## Proteins co-immunoprecipitating with endogenous Regnase-3 from activated mouse bone marrow-derived mast cells

Regnase-3 (encoded by Zc3h12c) is a member of the Regnase family of CCCH zinc-finger endoribonucleases that destabilize target mRNAs; in mast cells it limits Regnase-1 levels by destabilizing the Zc3h12a transcript. Bone marrow-derived mast cells from mice were activated with PMA and ionomycin for one hour, and endogenous Regnase-3 was immunoprecipitated with a rat monoclonal antibody. The precipitates were compared with a rat IgG isotype control by label-free mass spectrometry.

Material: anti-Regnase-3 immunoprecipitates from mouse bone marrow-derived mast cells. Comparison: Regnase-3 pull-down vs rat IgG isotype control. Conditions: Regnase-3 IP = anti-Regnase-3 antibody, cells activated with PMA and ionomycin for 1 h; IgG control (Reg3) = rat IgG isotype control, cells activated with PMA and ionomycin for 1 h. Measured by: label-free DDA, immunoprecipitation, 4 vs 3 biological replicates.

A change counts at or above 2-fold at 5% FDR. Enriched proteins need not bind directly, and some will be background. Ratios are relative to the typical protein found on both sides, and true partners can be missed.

Of 152 proteins compared, 8 were enriched.

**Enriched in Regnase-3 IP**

| symbol | protein | factor | same direction in |
| --- | --- | --- | --- |
| Ywhag | 14-3-3 protein gamma | 12-fold | 4/4 |
| Ywhaq | 14-3-3 protein theta | 6.8-fold | 4/4 |
| Ywhaz | 14-3-3 protein zeta/delta | 4-fold | 4/4 |
| Arglu1 | Arginine and glutamate-rich protein 1 | 2.4-fold | 4/4 |

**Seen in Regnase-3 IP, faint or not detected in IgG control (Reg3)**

| gene | description | replicates detected |
| --- | --- | --- |
| Zc3h12c | Probable ribonuclease ZC3H12C | 4/4 |
| Ywhae | 14-3-3 protein epsilon | 4/4 |
| Ywhah | 14-3-3 protein eta | 4/4 |
| Rpl22 | Large ribosomal subunit protein eL22 | 4/4 |

The bait was detected only in the specific pull-down. Five 14-3-3 isoforms (gamma, theta, zeta/delta, epsilon and eta) dominate the enriched set; these phospho-binding adaptors are known to bind and stabilize Regnase-1, and here they associate with Regnase-3. The large ribosomal subunit protein eL22 and the nuclear protein ARGLU1 are also enriched, while Regnase-1 was not among the enriched proteins.